**Homo sapiens GABARAPL2 Gamma-aminobutyric acid receptor-associated protein-like 2 (entries 1 to 247 of 742)**

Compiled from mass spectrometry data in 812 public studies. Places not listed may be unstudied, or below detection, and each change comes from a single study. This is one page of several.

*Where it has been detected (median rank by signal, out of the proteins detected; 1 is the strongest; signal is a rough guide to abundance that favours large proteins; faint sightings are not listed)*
2-cell embryo; no. 360 of 6100 (1 study)
iPSC-derived dopaminergic neurons; no. 440 of 8800 (1 study)
germinal vesicle oocytes; no. 390 of 6000 (1 study)
hematopoietic stem cells; no. 340 of 3500 (1 study)
KM12SM cells; no. 510 of 6700 (1 study)
SK-MEL-147 cells; no. 580 of 8000 (1 study)
imBMEP-A cells; no. 410 of 3500 (1 study)
MAST109 cells; no. 660 of 8700 (1 study)
Mast97 cells; no. 680 of 8700 (1 study)
KM12C cells; no. 600 of 6800 (1 study)
microglia; no. 640 of 7200 (1 study)
KCNR cells; no. 790 of 8700 (1 study)
dorsolateral prefrontal cortex; no. 470 of 2800 (1 study)
blood serum; no. 330 of 1300 (1 study)
BLM cells; no. 860 of 7700 (1 study)
LGG275 astrocytoma cells; no. 730 of 5300 (1 study)
IMR-90 cells; no. 920 of 7500 (1 study)
iPSC-derived midbrain dopaminergic neurons; no. 890 of 6800 (2 studies, 680 to 1100)
reticulocytes; no. 370 of 1200 (1 study)
mature monocyte-derived dendritic cells; no. 690 of 3800 (1 study)
HEK293 Flp-In cells; no. 1000 of 8400 (1 study)
frontal cortex; no. 670 of 3500 (6 studies, 460 to 1500)
T-ALL cells; no. 980 of 7500 (1 study)
cerebral cortex; no. 840 of 5500 (5 studies, 420 to 1200)
substantia nigra; no. 650 of 3200 (4 studies, 290 to 1700)
Ramos cells; no. 780 of 4500 (5 studies, 660 to 1500)
Flp-In 293 cells; no. 1000 of 7700 (1 study)
NCI-H1975 cells; no. 1100 of 7900 (1 study)
monocyte-derived mature dendritic cells; no. 760 of 3900 (1 study)
prefrontal cortex; no. 490 of 1600 (3 studies, 360 to 970)
Purkinje cells; no. 750 of 3400 (1 study)
bone marrow reticulocytes; no. 540 of 1700 (1 study)
MDA-MB-415 cells; no. 820 of 4000 (1 study)
induced neurons; no. 1000 of 5900 (5 studies, 900 to 1600)
mature monocyte-derived dendritic cells (Homo sapiens with human herpesvirus 2); no. 850 of 3800 (1 study)
cerebellar cortex; no. 530 of 1500 (1 study)
mature monocyte-derived dendritic cells (Homo sapiens with human herpesvirus 1); no. 850 of 3800 (1 study)
monocyte-derived mature dendritic cells (Homo sapiens with Human alphaherpesvirus 2); no. 870 of 3900 (1 study)
brain; no. 960 of 4700 (5 studies, 510 to 3300)
oocytes; no. 620 of 1900 (1 study)
A375R cells; no. 1100 of 5600 (1 study)
EA.hy926 cells; no. 1300 of 7900 (2 studies, 730 to 1800)
monocyte-derived mature dendritic cells (Homo sapiens with Human alphaherpesvirus 1); no. 910 of 3900 (1 study)
red blood cells; no. 430 of 840 (3 studies, 410 to 460)
HMy2.C1R cells; no. 1300 of 7700 (1 study)
MelJuSo cells; no. 1200 of 6700 (1 study)
SW620 cells; no. 1200 of 6700 (4 studies, 250 to 2200)
pheochromocytoma cells; no. 920 of 3600 (1 study)
stratum corneum; no. 910 of 3500 (1 study)
TT cells; no. 1400 of 8100 (1 study)
Jurkat cells; no. 1200 of 6200 (17 studies, middle half 770 to 2000)
double-positive cells; no. 1200 of 5800 (1 study)
neurons; no. 1200 of 5800 (1 study)
telencephalic organoids; no. 1200 of 5900 (1 study)
COR-L24 cells; no. 1500 of 8500 (1 study)
OPM-2 cells; no. 1500 of 8100 (1 study)
SiHa cells (Homo sapiens with Human papillomavirus type 16); no. 1000 of 3900 (1 study)
parietal cortex; no. 980 of 3700 (1 study)
H460 cells; no. 1300 of 6500 (1 study)
hippocampus; no. 1100 of 4100 (4 studies, 700 to 2600)
dentate gyrus; no. 1100 of 4900 (1 study)
medulla oblongata; no. 890 of 2900 (1 study)
occipital cortex; no. 1000 of 3800 (1 study)
iPSC-derived neuronal cells; no. 1500 of 7600 (1 study)
Ewing sarcoma cells; no. 1500 of 7300 (1 study)
temporal lobe; no. 1100 of 3800 (1 study)
LN-18 cells; no. 850 of 2300 (1 study)
white matter; no. 930 of 2600 (5 studies, 740 to 1100)
HL-60 cells; no. 1300 of 5400 (5 studies, 910 to 3500)
blastocyst; no. 1400 of 5800 (1 study)
iPSC-derived microglia; no. 1500 of 6700 (2 studies, 1500 to 1600)
neuroblastoma cells; no. 1200 of 3800 (1 study)
neural progenitor cells; no. 1500 of 6500 (4 studies, 690 to 1800)
lymphoma cell lines; no. 1800 of 9100 (1 study)
premotor cortex; no. 1200 of 3700 (1 study)
cerebellum; no. 1200 of 3700 (5 studies, 740 to 1700)
teratoma; no. 1100 of 3400 (1 study)
293T cells; no. 1400 of 5400 (2 studies, 1000 to 1800)
Huh7 xenograft tumor (Homo sapiens with Mus musculus); no. 1300 of 4400 (1 study)
amygdala; no. 810 of 1700 (1 study)
vertebra; no. 1500 of 5700 (1 study)
brainstem; no. 1300 of 4000 (1 study)
gingival fibroblasts (Homo sapiens with Human alphaherpesvirus 1); no. 1400 of 5200 (1 study)
SupT1 cells; no. 950 of 2300 (1 study)
BT-20 cells; no. 1500 of 6000 (2 studies, 930 to 2200)
infected red blood cells (Plasmodium falciparum with Homo sapiens); no. 870 of 1900 (1 study)
293T cells (Homo sapiens with Severe acute respiratory syndrome coronavirus 2); no. 1700 of 7600 (1 study)
retina; no. 1300 of 4100 (2 studies, 1200 to 1300)
H1299 cells; no. 1700 of 7300 (3 studies, 1100 to 2200)
LNCaP AI cells; no. 1700 of 6700 (1 study)
KM12 cells; no. 1700 of 6700 (1 study)
iPSC-derived cortical neurons; no. 1500 of 5500 (2 studies, 1100 to 2000)
skin-derived mast cells; no. 1300 of 4100 (1 study)
NCI-H660 cells; no. 2000 of 9500 (1 study)
HCC1937 cells; no. 1300 of 4100 (1 study)
MO3.13 cells; no. 1000 of 2400 (2 studies)
differentiated neural progenitor cells; no. 1600 of 5900 (1 study)
AC16 cells; no. 1700 of 6500 (2 studies, 840 to 2600)
iPSC-derived astrocytes (Homo sapiens with JC polyomavirus); no. 1900 of 7600 (1 study)
LS174T cells; no. 1700 of 6000 (1 study)
JeKo-1 cells; no. 1600 of 5500 (1 study)
RD cells (Homo sapiens with Enterovirus A71); no. 1100 of 2600 (1 study)
iPSC-derived neurons; no. 1800 of 6600 (5 studies, 620 to 3000)
mammary epithelial and breast cancer cell lines; no. 1400 of 4300 (1 study)
cerebral organoids; no. 1700 of 6100 (7 studies, 880 to 3000)
colon cancer cells; no. 1700 of 6100 (1 study)
K562 cells; no. 1700 of 6000 (22 studies, middle half 1400 to 1900)
OECM-1 cells; no. 1800 of 6700 (1 study)
A431 cells; no. 2000 of 7900 (3 studies, 1400 to 5100)
HAP1 cells; no. 1900 of 7100 (11 studies, middle half 1700 to 2000)
SH-SY5Y cells; no. 2000 of 7500 (11 studies, middle half 1500 to 2900)
sensorimotor cortex; no. 1300 of 3200 (1 study)
H1792 cells; no. 1200 of 2900 (1 study)
middle temporal gyrus; no. 1300 of 3200 (1 study)
pluripotent stem cell-derived neurons; no. 1500 of 4100 (1 study)
motor cortex; no. 1300 of 3000 (1 study)
articular chondrocytes; no. 2000 of 7200 (1 study)
cortical organoids; no. 1600 of 4900 (4 studies, 1500 to 2400)
MOLT-4 cells; no. 1800 of 6100 (1 study)
HEK293 cells; no. 1800 of 6000 (40 studies, middle half 1500 to 2400)
brain organoids (Homo sapiens with Oropouche virus); no. 1700 of 5200 (1 study)
DU145 cells; no. 1900 of 6200 (2 studies, 1700 to 2100)
stem cell-derived islets; no. 1600 of 4700 (1 study)
skin fibroblasts; no. 1800 of 5700 (3 studies, 1600 to 5000)
T-REx-293 cells; no. 2000 of 7100 (2 studies, 1700 to 2400)
SU-DIPGXIII cells; no. 1200 of 2600 (1 study)
A549-ACE2 cells; no. 1800 of 5700 (3 studies, 1700 to 4100)
SK-N-BE(2)-C cells; no. 1700 of 4700 (1 study)
PC-3 cells; no. 2000 of 6900 (5 studies, 1200 to 3800)
MCF-7 cells; no. 2000 of 6400 (19 studies, middle half 1700 to 2700)
interventricular septum; no. 1800 of 5400 (1 study)
olfactory bulb; no. 1400 of 3000 (2 studies, 1300 to 1500)
Huh7 cells; no. 2100 of 7500 (8 studies, middle half 1800 to 2900)
A549-ACE2 cells (Homo sapiens with Severe acute respiratory syndrome-related coronavirus); no. 1900 of 5700 (1 study)
HMC3 cells; no. 2300 of 8100 (2 studies)
meninges; no. 1200 of 2400 (1 study)
blood platelets; no. 1400 of 3200 (3 studies, 1100 to 1800)
SIG-M5 cells; no. 2000 of 5800 (1 study)
LM2 cells; no. 2200 of 7400 (1 study)
valve interstitial cells; no. 2200 of 7600 (1 study)
BE(2)-C cells; no. 2200 of 7400 (1 study)
platelets; no. 1500 of 3500 (5 studies, 1100 to 1900)
AMO-1 cells; no. 1900 of 5300 (1 study)
SF188 cells; no. 1400 of 2800 (1 study)
HEL92.1.7 cells; no. 2000 of 5800 (1 study)
SK-N-BE(2) cells; no. 2200 of 6600 (2 studies, 1800 to 2500)
blood outgrowth endothelial cells; no. 2400 of 8300 (1 study)
brain endothelial cells; no. 2500 of 8500 (1 study)
22Rv1 cells; no. 2100 of 6000 (5 studies, 1000 to 4300)
T cells; no. 1700 of 4200 (4 studies, 670 to 2700)
neutrophils; no. 1500 of 3100 (2 studies, 1000 to 1900)
HEK293T cells; no. 2000 of 5700 (35 studies, middle half 1400 to 2400)
iPSC-derived macrophages; no. 1800 of 4500 (4 studies, 1200 to 3500)
entorhinal cortex; no. 1900 of 4800 (1 study)
neural stem cells; no. 2500 of 8400 (2 studies, 1000 to 3900)
Merkel cell carcinoma xenograft tumor (Homo sapiens with Mus musculus); no. 2800 of 11000 (1 study)
leukemic stem/progenitor cells; no. 2400 of 7800 (1 study)
LUHMES cells; no. 1900 of 4700 (2 studies, 1800 to 1900)
testis; no. 2100 of 5700 (1 study)
A549-ACE2 cells (Homo sapiens with Severe acute respiratory syndrome coronavirus 2); no. 2000 of 5700 (3 studies, 1700 to 3700)
MCF7 and T47D cells; no. 2300 of 7400 (1 study)
skull; no. 1900 of 5100 (1 study)
rectal cancer; no. 1700 of 4000 (1 study)
frontal lobe; no. 1500 of 3000 (1 study)
prostate cancer cells; no. 2700 of 9600 (1 study)
low-density neutrophils; no. 1600 of 3200 (1 study)
MCF10A cells; no. 2400 of 7400 (3 studies, 2000 to 5600)
monocyte-derived macrophages; no. 2100 of 5700 (7 studies, 1400 to 3400)
LNCaP cells; no. 2300 of 6600 (3 studies, 2200 to 3900)
Expi293F cells; no. 1600 of 3400 (1 study)
SW1463 cells; no. 2600 of 8600 (1 study)
pancreatic stellate cells; no. 1800 of 4200 (1 study)
prostate cancer organoids; no. 2400 of 7100 (1 study)
PL-21 cells; no. 2100 of 5700 (1 study)
1321N1 cells; no. 3000 of 11000 (1 study)
lymphoblastoid cells; no. 1700 of 3600 (2 studies)
SK-N-BE(2) cells (Homo sapiens with Human alphaherpesvirus 3); no. 2100 of 5600 (1 study)
MV4-11 cells; no. 2300 of 6700 (5 studies, 1300 to 4000)
induced pluripotent stem cells; no. 2500 of 7800 (11 studies, middle half 1800 to 3100)
LP-1 cells; no. 2600 of 8100 (1 study)
stem cell-derived cerebral organoids; no. 2100 of 5600 (1 study)
osteoblasts; no. 2400 of 7100 (1 study)
SET-2 cells; no. 2200 of 5900 (1 study)
OCI-AML2 cells; no. 2100 of 5200 (2 studies, 1800 to 2400)
kidney endothelial cells; no. 2700 of 8500 (1 study)
pelvis; no. 2100 of 5400 (1 study)
cortical plate; no. 1500 of 2600 (1 study)
blood; no. 1700 of 3400 (1 study)
THP-1 macrophages; no. 2100 of 4900 (5 studies, 1200 to 2900)
differentiated neurons; no. 1700 of 3200 (1 study)
A2780 cells; no. 2500 of 7300 (3 studies, 1400 to 2900)
U-87 MG cells; no. 2600 of 7900 (2 studies, 2000 to 3300)
MEG-01 cells; no. 2500 of 7300 (2 studies)
OCI-Ly1 cells; no. 2600 of 7900 (1 study)
U2OS cells; no. 2400 of 6400 (15 studies, middle half 2100 to 3200)
Tig120 fibroblasts; no. 1700 of 3500 (1 study)
colon goblet cells; no. 2400 of 6800 (1 study)
SNU-C5 cells (Homo sapiens with Escherichia coli); no. 2800 of 9100 (1 study)
peripheral blood mononuclear cells; no. 2300 of 6100 (4 studies, 2100 to 3200)
MRC-5 cells; no. 2000 of 4700 (2 studies, 1800 to 2200)
ventricular zone; no. 1500 of 2600 (1 study)
EBC-1 cells; no. 2500 of 7100 (1 study)
UT-7 cells; no. 2300 of 5900 (1 study)
SNU-C5 cells; no. 2700 of 8000 (1 study)
MDA-MB-468 cells; no. 2300 of 6200 (4 studies, 1500 to 4000)
aortic endothelial cells; no. 2400 of 6100 (2 studies, 2000 to 2700)
T47D cells; no. 2200 of 5200 (6 studies, 1500 to 3200)
cultured adipocytes; no. 2300 of 6000 (1 study)
soleus muscle; no. 2100 of 4700 (2 studies, 1600 to 2500)
left atrial appendage; no. 1400 of 2200 (1 study)
SD-1 cells; no. 2300 of 5700 (1 study)
BT-549 cells; no. 2300 of 5900 (4 studies, 1000 to 3100)
embryonic stem cells; no. 2700 of 8100 (4 studies, 1100 to 3800)
dermal fibroblasts; no. 2300 of 5800 (7 studies, 1200 to 3600)
SNU-387 cells; no. 2400 of 6300 (2 studies, 1600 to 3300)
Huh7 cells (Homo sapiens with Severe acute respiratory syndrome coronavirus 2); no. 2700 of 7600 (1 study)
NB1 cells; no. 2800 of 8300 (2 studies, 2600 to 3000)
PNT1A cells; no. 2200 of 5300 (1 study)
MRC-5 cells (Homo sapiens with Simian adenovirus Y25 with Severe acute respiratory syndrome coronavirus 2); no. 2400 of 5900 (1 study)
SKM-1 cells; no. 2400 of 6000 (1 study)
synovial fibroblasts; no. 2000 of 4100 (2 studies, 1400 to 2500)
temporal cortex; no. 2100 of 4800 (2 studies, 1400 to 2900)
right atrium; no. 2200 of 5200 (2 studies, 2000 to 2500)
Huh7 cells (Homo sapiens with SARS coronavirus); no. 2500 of 6500 (1 study)
RCC4 cells; no. 2500 of 6300 (1 study)
glioblastoma cells; no. 2600 of 6800 (4 studies, 2300 to 3100)
MDA-MB-231-LM2 cells; no. 2300 of 5600 (1 study)
HFFF2 cells (Homo sapiens with Human betaherpesvirus 5); no. 2600 of 6800 (1 study)
SaOS-2 cells; no. 2600 of 7000 (1 study)
cardiac endothelial cells; no. 2900 of 8400 (1 study)
high-grade glioma; no. 1800 of 3500 (2 studies, 1500 to 2100)
BxPC-3 cells; no. 1800 of 3400 (2 studies)
Ishikawa cells; no. 2300 of 5400 (2 studies, 2100 to 2500)
skeletal muscle; no. 1800 of 3200 (7 studies, 730 to 2800)
hepatic stellate cells; no. 2500 of 6400 (1 study)
A549-hACE2 cells (Homo sapiens with Severe acute respiratory syndrome coronavirus 2); no. 2600 of 6700 (1 study)
EOL-1 cells; no. 2400 of 5900 (1 study)
SUM159PT cells; no. 2400 of 5600 (2 studies, 1700 to 3000)
OV81.2 cells; no. 2700 of 7200 (1 study)
lung tumor; no. 2600 of 6800 (2 studies, 1400 to 3800)
AML cells; no. 2400 of 5800 (4 studies, 1200 to 3300)
heart; no. 2100 of 4300 (2 studies, 1400 to 2800)
coronary artery smooth muscle cells; no. 1900 of 3600 (2 studies, 1700 to 2100)
RKO cells; no. 2600 of 6500 (6 studies, 1900 to 4300)
pelvis bone marrow; no. 2400 of 5500 (1 study)
U937 cells; no. 2700 of 6800 (2 studies, 2000 to 3300)
patient-derived glioblastoma cells; no. 2100 of 4100 (1 study)